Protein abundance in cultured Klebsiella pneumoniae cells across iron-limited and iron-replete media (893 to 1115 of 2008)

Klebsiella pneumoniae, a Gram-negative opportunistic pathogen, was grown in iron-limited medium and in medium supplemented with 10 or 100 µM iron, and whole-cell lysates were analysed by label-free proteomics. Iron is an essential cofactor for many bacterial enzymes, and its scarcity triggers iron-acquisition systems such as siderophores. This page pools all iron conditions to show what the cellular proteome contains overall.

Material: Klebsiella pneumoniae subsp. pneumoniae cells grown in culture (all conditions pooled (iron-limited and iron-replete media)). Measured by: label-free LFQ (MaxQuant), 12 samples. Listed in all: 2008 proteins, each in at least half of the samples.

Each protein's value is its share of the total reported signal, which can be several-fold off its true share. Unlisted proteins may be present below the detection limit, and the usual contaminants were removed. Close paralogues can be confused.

893. pepT Peptidase T [A6T7J5] — 110 ppm
894. pckA Phosphoenolpyruvate carboxykinase (ATP) [A6TAU0] — 110 ppm
895. msrB Peptide methionine sulfoxide reductase MsrB [A6T7R0] — 110 ppm
896. nemA N-ethylmaleimide reductase [A6T9Z9] — 110 ppm
897. yciW Oxidoreductase [A6T7Z5] — 110 ppm
898. hrpA RNA helicase [A6T8J5] — 110 ppm
899. ydiI 1,4-dihydroxy-2-naphthoyl-CoA hydrolase [A6TAG4] — 110 ppm
900. yafE Biotin synthesis protein [A6T508] — 110 ppm
901. yjgR Enzyme contains P-loop containing nucleotide triphosphate hydrolase domain [A6THI5] — 110 ppm
902. ycbL Enzyme [A6T719] — 110 ppm
903. yrbH Arabinose 5-phosphate isomerase [A6TEL6] — 110 ppm
904. yraP Periplasmic protein [A6TEG9] — 110 ppm
905. KPN78578_00060 UPF0246 protein KPN78578_00060 [A6T4E6] — 110 ppm
906. yhbY RNA-binding protein YhbY [A6TEJ9] — 110 ppm
907. yhbH Ribosome hibernation promoting factor [A6TEM2] — 110 ppm
908. yecD Enzyme [A6TB36] — 110 ppm
909. sppA Protease 4 [A6T7R6] — 110 ppm
910. lpxC UDP-3-O-acyl-N-acetylglucosamine deacetylase [A6T4N9] — 110 ppm
911. nuoI NADH-quinone oxidoreductase subunit I [A6TBW7] — 110 ppm
912. tdh L-threonine 3-dehydrogenase [A6TFL2] — 110 ppm
913. aas Bifunctional protein Aas [A6TDH2] — 110 ppm
914. pdxK pyridoxal kinase [A6TC55] — 110 ppm
915. lolB Outer-membrane lipoprotein LolB [A6TAP1] — 110 ppm
916. orn Oligoribonuclease [A6TH79] — 110 ppm
917. pssA Phosphatidylserine synthase [A6TCJ7] — 100 ppm
918. pulI Type II secretion system protein I [A6T4U4] — 100 ppm
919. yhjN Cyclic di-GMP-binding protein [A6TFD5] — 100 ppm
920. cutF Copper homeostasis protein [A6T4Z5] — 100 ppm
921. pncB Nicotinate phosphoribosyltransferase [A6T732] — 100 ppm
922. rimO Ribosomal protein uS12 methylthiotransferase RimO [A6T6T1] — 100 ppm
923. uvrD DNA helicase II [A6TGJ6] — 100 ppm
924. KPN_00331 Uncharacterized protein conserved in bacteria [A6T5B2] — 100 ppm
925. sms DNA repair protein RadA [A6TI03] — 100 ppm
926. ugpB sn-glycerol-3-phosphate-binding periplasmic protein UgpB [A6TF66] — 100 ppm
927. ytfL Polyamine export protein [A6THD1] — 100 ppm
928. darP Dual-action ribosomal maturation protein DarP [A6THE7] — 100 ppm
929. dnaA Chromosomal replication initiator protein DnaA [A6TG04] — 100 ppm
930. ftsX Cell division protein FtsX [A6TF81] — 100 ppm
931. KPN_04734 Outer membrane lipoprotein Blc [A6THQ0] — 100 ppm
932. secF Protein-export membrane protein SecF [A6T5E1] — 100 ppm
933. dcd dCTP deaminase [A6TBG5] — 100 ppm
934. dxs 1-deoxy-D-xylulose-5-phosphate synthase [A6T5F3] — 100 ppm
935. ybhB Conserved protein, phosphatidylethanolamine-binding domain [A6T6L3] — 100 ppm
936. ushA UDP-sugar hydrolase (5'-nucleotidase) [A6T5P1] — 100 ppm
937. nuoH NADH-quinone oxidoreductase subunit H [A6TBW8] — 100 ppm
938. KPN_04738 Periplasmic copper-binding protein [A6THQ4] — 100 ppm
939. rlmL Ribosomal RNA large subunit methyltransferase K/L [A6T742] — 100 ppm
940. wzz ECA polysaccharide chain length modulation protein [A6TGH3] — 99 ppm
941. pflA Pyruvate formate-lyase-activating enzyme [A6T6Z5] — 99 ppm
942. ribF Riboflavin biosynthesis protein [A6T4F9] — 99 ppm
943. narL Nitrate/nitrite response regulator protein NarL [A6TAM2] — 99 ppm
944. yhiR Ribosomal RNA large subunit methyltransferase J [A6TFB8] — 99 ppm
945. folM Dihydromonapterin reductase [A6T8N3] — 98 ppm
946. spoT guanosine-3',5'-bis(diphosphate) 3'-diphosphatase [A6TFP9] — 98 ppm
947. ptr Protease 3 [A6TDF7] — 98 ppm
948. ybiT Probable ATP-binding protein YbiT [A6T6R6] — 98 ppm
949. yggS Pyridoxal phosphate homeostasis protein [A6TDW1] — 98 ppm
950. pqiB Paraquat-inducible protein B [A6T745] — 98 ppm
951. crl Sigma factor-binding protein Crl [A6T534] — 97 ppm
952. KPN_00583 GCN5-related N-acetyltransferase [A6T612] — 97 ppm
953. fruK Phosphofructokinase [A6TBP6] — 97 ppm
954. aroL Shikimate kinase 1 [A6T5B3] — 97 ppm
955. sufB Transport protein [A6TAE7] — 97 ppm
956. rbsB Ribose import binding protein RbsB [A6TG55] — 96 ppm
957. ycgB Sporulation protein [A6TAW5] — 96 ppm
958. yrdA Protein YrdA [A6TET3] — 96 ppm
959. rep ATP-dependent DNA helicase Rep [A6TGG4] — 95 ppm
960. rlpA Endolytic peptidoglycan transglycosylase RlpA [A6T694] — 95 ppm
961. phoU Phosphate-specific transport system accessory protein PhoU [A6TG28] — 94 ppm
962. KPN_01629 Oxidoreductase [A6T8Y9] — 94 ppm
963. yjaG Uncharacterized protein YjaG [A6TGQ6] — 94 ppm
964. obg GTPase Obg [A6TEK2] — 94 ppm
965. trmJ tRNA (cytidine/uridine-2'-O-)-methyltransferase TrmJ [A6TCF3] — 94 ppm
966. KPN78578_21280 Putative phosphoenolpyruvate synthase regulatory protein [A6TAG8] — 94 ppm
967. yggL DUF469 domain-containing protein [A6TDW7] — 93 ppm
968. asmA Suppressor of ompF assembly mutants [A6TBG4] — 93 ppm
969. ghrA Glyoxylate/hydroxypyruvate reductase A [A6T7B8] — 93 ppm
970. ptsN Nitrogen regulatory protein [A6TEM3] — 92 ppm
971. uup ATP-binding protein Uup [A6T743] — 92 ppm
972. gss Bifunctional glutathionylspermidine synthetase/amidase [A6TDZ1] — 91 ppm
973. cmoB tRNA U34 carboxymethyltransferase [A6TB40] — 91 ppm
974. erpA Iron-sulfur cluster insertion protein ErpA [A6T4W0] — 91 ppm
975. hslV ATP-dependent protease subunit HslV [A6TGC2] — 90 ppm
976. ycdY Oxidoreductase component [A6T7C0] — 90 ppm
977. zapA Cell division protein ZapA [A6TDS2] — 90 ppm
978. fkpB Peptidyl-prolyl cis-trans isomerase [A6T4G2] — 90 ppm
979. yfcD Uncharacterized Nudix hydrolase YfcD [A6TBY5] — 90 ppm
980. gcvR Glycine cleavage system transcriptional repressor [A6TCA2] — 90 ppm
981. grxA Glutaredoxin 1 redox coenzyme [A6T6U5] — 90 ppm
982. pqqC Pyrroloquinoline-quinone synthase [A6T9H1] — 90 ppm
983. prfA Peptide chain release factor 1 [A6TAN9] — 89 ppm
984. miaE Hydroxylase for synthesis of 2-methylthio-cis-ribozeatin in tRNA [A6THH8] — 89 ppm
985. aroH Phospho-2-dehydro-3-deoxyheptonate aldolase [A6TAG9] — 89 ppm
986. yncD Probable tonB-dependent receptor [A6T9R9] — 89 ppm
987. psiF Phosphate starvation-inducible protein PsiF [A6T5A9] — 89 ppm
988. yibL YibL family ribosome-associated protein [A6TFJ7] — 88 ppm
989. yqhD Alcohol dehydrogenase [A6TE06] — 88 ppm
990. yciT DEOR-type transcriptional regulator [A6T7Z2] — 88 ppm
991. yadG ATP-binding component of a transport system [A6T4S4] — 88 ppm
992. KPN_00635 Carbohydrate kinase, FGGY [A6T664] — 88 ppm
993. lpoB Penicillin-binding protein activator LpoB [A6T7G4] — 88 ppm
994. fdhE Protein FdhE homolog [A6TG82] — 88 ppm
995. coaD Phosphopantetheine adenylyltransferase [A6TFM5] — 88 ppm
996. parE DNA topoisomerase 4 subunit B [A6TE19] — 87 ppm
997. fadL Long-chain fatty acid transport protein [A6TC22] — 87 ppm
998. rof Modulator of Rho-dependent transcription termination [A6T4Z1] — 86 ppm
999. KPN_01777 3-oxoacyl-[acyl-carrier-protein] synthase 2 [A6T9D7] — 86 ppm
1000. hflD High frequency lysogenization protein HflD homolog [A6T7K2] — 86 ppm
1001. fruR Catabolite repressor/activator [A6T4M3] — 85 ppm
1002. mtlA PTS system mannitol-specific EIICBA component [A6TFJ3] — 85 ppm
1003. yhbN Lipopolysaccharide export system protein LptA [A6TEL9] — 85 ppm
1004. nuoE NADH-quinone oxidoreductase subunit E [A6TBX1] — 85 ppm
1005. rsd Regulator of sigma D [A6TGQ2] — 84 ppm
1006. arnC Undecaprenyl-phosphate 4-deoxy-4-formamido-L-arabinose transferase [A6TF99] — 84 ppm
1007. cysW Sulfate transport system permease protein CysW [A6TC60] — 84 ppm
1008. argR Arginine repressor [A6TEQ4] — 83 ppm
1009. yniA Conserved protein, protein kinase-like protein [A6TAJ2] — 83 ppm
1010. ybeL Alpha helical protein [A6T6A4] — 83 ppm
1011. engB Probable GTP-binding protein EngB [A6TG68] — 83 ppm
1012. ycfD Enzyme [A6T7J6] — 83 ppm
1013. ydhF Oxidoreductase, NAD(P)-linked [A6T9Z6] — 83 ppm
1014. yrbA Acid stress protein IbaG [A6TEK9] — 83 ppm
1015. nrdR Transcriptional repressor NrdR [A6T5E6] — 83 ppm
1016. ftsK DNA translocase FtsK [A6T6Y7] — 83 ppm
1017. hemE Uroporphyrinogen decarboxylase [A6TGQ4] — 83 ppm
1018. mioC Flavodoxin [A6TG46] — 82 ppm
1019. yebV DUF1480 family protein [A6TB07] — 82 ppm
1020. ribA GTP cyclohydrolase-2 [A6T7Y5] — 82 ppm
1021. mrcA Penicillin-binding protein 1A [A6TF20] — 82 ppm
1022. ilvN Acetolactate synthase isozyme 1 small subunit [A6TFX2] — 82 ppm
1023. cmk Cytidylate kinase [A6T702] — 82 ppm
1024. yfcL YfcL family protein [A6TC11] — 82 ppm
1025. rluD Pseudouridine synthase [A6TCK2] — 82 ppm
1026. yceB Lipoprotein yceB [A6T7D7] — 81 ppm
1027. KPN78578_11640 UPF0229 protein KPN78578_11640 [A6T7Q4] — 81 ppm
1028. ttcA tRNA-cytidine(32) 2-sulfurtransferase [A6T886] — 81 ppm
1029. rsuA Pseudouridine synthase [A6TBR3] — 81 ppm
1030. yohN Nickel/cobalt homeostasis protein RcnB [A6TBK4] — 80 ppm
1031. aroE Shikimate dehydrogenase (NADP(+)) [A6TET5] — 80 ppm
1032. yihI Der GTPase-activating protein YihI [A6TG69] — 80 ppm
1033. ribB 3,4-dihydroxy-2-butanone 4-phosphate synthase [A6TE29] — 80 ppm
1034. KPN78578_26370 5'-deoxynucleotidase KPN78578_26370 [A6TBX7] — 80 ppm
1035. copA Copper-exporting P-type ATPase [A6T5P4] — 79 ppm
1036. yafV Omega-amidase YafV [A6T516] — 79 ppm
1037. ydbK Pyruvate-flavodoxin oxidoreductase [A6T8F7] — 79 ppm
1038. gpsA Glycerol-3-phosphate dehydrogenase [NAD(P)+] [A6TFK3] — 79 ppm
1039. rlmE Ribosomal RNA large subunit methyltransferase E [A6TEJ8] — 79 ppm
1040. yhbS Uncharacterized N-acetyltransferase YhbS [A6TEH5] — 79 ppm
1041. feaB Phenylacetaldehyde dehydrogenase [A6T8G6] — 78 ppm
1042. waaA 3-deoxy-D-manno-octulosonic acid transferase [A6TFM3] — 78 ppm
1043. yjeF Bifunctional NAD(P)H-hydrate repair enzyme [A6TH82] — 78 ppm
1044. galK Galactokinase [A6T6I6] — 78 ppm
1045. argT Lysine-, arginine-, ornithine-binding periplasmic protein [A6TBZ6] — 78 ppm
1046. fruA PTS family enzyme IIB'BC, fructose-specific [A6TBP5] — 78 ppm
1047. csrA Translational regulator CsrA [A6TCV8] — 77 ppm
1048. KPN_01371 Oxidoreductase [A6T882] — 77 ppm
1049. cdd Cytidine deaminase [A6TBN1] — 77 ppm
1050. KPN_01773 Aspartate-semialdehyde dehydrogenase [A6T9D3] — 77 ppm
1051. putA Bifunctional protein PutA [A6T7A5] — 77 ppm
1052. KPN_03871 Oxidoreductase [A6TFC4] — 77 ppm
1053. gutQ Arabinose 5-phosphate isomerase [A6TCX3] — 76 ppm
1054. moeA Molybdopterin molybdenumtransferase [A6T6S5] — 76 ppm
1055. KPN_02111 Coenzyme F420-dependent N5,N10-methylene tetrahydromethanopterin reductase and related flavin-dependent oxidoreductases [A6TAB8] — 76 ppm
1056. mgsA Methylglyoxal synthase [A6T757] — 76 ppm
1057. codA Cytosine deaminase [A6TF04] — 76 ppm
1058. KPN78578_32810 UPF0149 protein KPN78578_32810 [A6TDS1] — 76 ppm
1059. KPN_01456 2-dehydropantoate 2-reductase [A6T8G7] — 75 ppm
1060. holA DNA polymerase III subunit delta [A6T6A1] — 75 ppm
1061. btuR Corrinoid adenosyltransferase [A6T7X8] — 75 ppm
1062. cpxA histidine kinase [A6TGB4] — 75 ppm
1063. KPN_00790 Cation transport protein [A6T6K5] — 75 ppm
1064. yojN Phosphotransferase RcsD [A6TBT3] — 75 ppm
1065. rsgA Small ribosomal subunit biogenesis GTPase RsgA [A6TH78] — 74 ppm
1066. yigI Medium/long-chain acyl-CoA thioesterase YigI [A6TGJ9] — 74 ppm
1067. ispB Octaprenyl diphosphate synthase [A6TEK6] — 74 ppm
1068. visC FAD-binding domain-containing protein [A6TDR8] — 74 ppm
1069. yciD Outer membrane protein W [A6T7W0] — 73 ppm
1070. tolR Tol-Pal system protein TolR [A6T6G4] — 73 ppm
1071. KPN_03894 ATPase involved in chromosome partitioning [A6TFE7] — 73 ppm
1072. KPN78578_22820 YcgL domain-containing protein KPN78578_22820 [A6TAX2] — 73 ppm
1073. ybfF Enzyme [A6T6D1] — 72 ppm
1074. baeR Transcriptional regulatory protein BaeR [A6TBH8] — 72 ppm
1075. rseB Periplasmic negative regulator of sigmaE [A6TCI5] — 72 ppm
1076. pdxA 4-hydroxythreonine-4-phosphate dehydrogenase [A6T4I8] — 72 ppm
1077. gmhB D,D-heptose 1,7-bisphosphate phosphatase [A6T503] — 71 ppm
1078. yecC ATP-binding component of a transport system [A6TB67] — 71 ppm
1079. wecE dTDP-4-amino-4,6-dideoxygalactose transaminase [A6TGH9] — 71 ppm
1080. era GTPase Era [A6TCI0] — 71 ppm
1081. solA N-methyl-L-tryptophan oxidase [A6T7D3] — 71 ppm
1082. yhhX NAD(P)-binding dehydrogenase [A6TF57] — 70 ppm
1083. cydB Cytochrome d terminal oxidase polypeptide subunit II [A6T6F9] — 70 ppm
1084. yjbC Pseudouridine synthase [A6TGT0] — 70 ppm
1085. gmk Guanylate kinase [A6TFP7] — 70 ppm
1086. nadR Trifunctional NAD biosynthesis/regulator protein NadR [A6TI04] — 70 ppm
1087. yliJ Glutathione S-transferase GstB [A6T6T5] — 70 ppm
1088. miaA tRNA dimethylallyltransferase [A6TH86] — 70 ppm
1089. narH nitrate reductase (quinone) [A6TAL8] — 70 ppm
1090. fis DNA-binding protein Fis [A6TES8] — 69 ppm
1091. wecC UDP-N-acetyl-D-mannosamine dehydrogenase [A6TGH5] — 69 ppm
1092. potG Spermidine/putrescine import ATP-binding protein PotA [A6T6V1] — 69 ppm
1093. yeiG S-formylglutathione hydrolase [A6TBN9] — 69 ppm
1094. KPN_02459 Lipoate-protein ligase A [A6TBA6] — 68 ppm
1095. glgX Glycogen debranching enzyme [A6TF50] — 68 ppm
1096. nupC Nucleoside permease [A6TC39] — 68 ppm
1097. nlpI Lipoprotein NlpI [A6TEI2] — 68 ppm
1098. yceA tRNA uridine(34) hydroxylase [A6T7D1] — 68 ppm
1099. KPN_02277 Nucleoprotein/polynucleotide-associated enzyme [A6TAT2] — 68 ppm
1100. yhjJ Peptidase [A6TFD0] — 68 ppm
1101. ybdQ UspA domain-containing protein [A6T681] — 68 ppm
1102. mltB Membrane-bound lytic murein transglycosylase B [A6TCW6] — 68 ppm
1103. ybaK Cys-tRNA(Pro)/Cys-tRNA(Cys) deacylase [A6T5P2] — 67 ppm
1104. yfcE Phosphoesterase [A6TBY6] — 67 ppm
1105. dnaX DNA polymerase III subunit gamma/tau [A6T5N3] — 67 ppm
1106. queA S-adenosylmethionine:tRNA ribosyltransferase-isomerase [A6T5D7] — 67 ppm
1107. mukE Chromosome partition protein MukE [A6T715] — 67 ppm
1108. nudC NAD-capped RNA hydrolase NudC [A6TGQ3] — 67 ppm
1109. ycfV Lipoprotein-releasing system ATP-binding protein LolD [A6T7H6] — 66 ppm
1110. yecF DUF2594 family protein [A6TB65] — 66 ppm
1111. ydcL DUF3313 domain-containing protein [A6T9U9] — 66 ppm
1112. yedJ HD/PDEase domain-containing protein [A6TB81] — 66 ppm
1113. ydiU Protein nucleotidyltransferase YdiU [A6TAH1] — 66 ppm
1114. pitA Phosphate transporter [A6TFB1] — 66 ppm
1115. ytfN Translocation and assembly module TamB C-terminal domain-containing protein [A6THD4] — 66 ppm